V9GYY5 (Nucleolar protein 12), Homo sapiens

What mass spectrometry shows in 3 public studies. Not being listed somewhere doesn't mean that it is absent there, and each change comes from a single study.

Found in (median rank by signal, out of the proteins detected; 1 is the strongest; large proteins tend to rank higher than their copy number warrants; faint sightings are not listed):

- MEL202 R625G-DEG cells  rank 4900 of 7900 (1 study)
- T-ALL cells  rank 5200 of 7500 (1 study)

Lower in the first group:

- day 60 vs day 5 of maturation, cTnC D65A mutant — human iPSC-derived cardiomyocytes — quantified only in D65A day 5 (n=3)